Saccharomyces cerevisiae Iron sulfur cluster assembly protein 2, mitochondrial (ISU2)

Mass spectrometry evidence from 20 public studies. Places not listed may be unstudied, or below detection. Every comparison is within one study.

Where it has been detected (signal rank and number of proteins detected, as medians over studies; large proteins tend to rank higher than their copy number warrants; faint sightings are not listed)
cultured cells [rank 2100 of 3900 (15 studies, middle half 1800 to 2600)]

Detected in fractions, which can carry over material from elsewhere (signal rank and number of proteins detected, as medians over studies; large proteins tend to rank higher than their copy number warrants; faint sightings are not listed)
cultured cells, mitochondria [rank 830 of 4100 (1 study)]

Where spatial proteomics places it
mitochondrion [yeast cells]

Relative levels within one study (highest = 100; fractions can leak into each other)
fractions of cultured cells: 30 kDa filter retentate 100, 100 kDa filter retentate 18, 50 kDa filter retentate 16
fractions of cultured cells: 3,000 g pellet 100, 1,000 g pellet 83, 6,000 g pellet 26

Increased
Saccharomyces cerevisiae cells; 2 h recovery vs YPE growth, wild type: 5.4× (n=3)
Saccharomyces cerevisiae BY4741 rrp6 deletion cells vs Saccharomyces cerevisiae BY4741 wild-type cells; rrp6 deletion vs wild type, both naive: 1.8× (n=4)

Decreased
Saccharomyces cerevisiae BY4741 cells; 2 h glycerol at 37°C vs glucose, wild type: 8.8× (n=4)
Saccharomyces cerevisiae W303-derived yeast cells; atg13 deletion vs wild type, both under nitrogen starvation: 1.7× (n=3)
mitochondria isolated from Saccharomyces cerevisiae YPH499 cells; 37 °C vs 23 °C in wild type: 3.4× (n=4)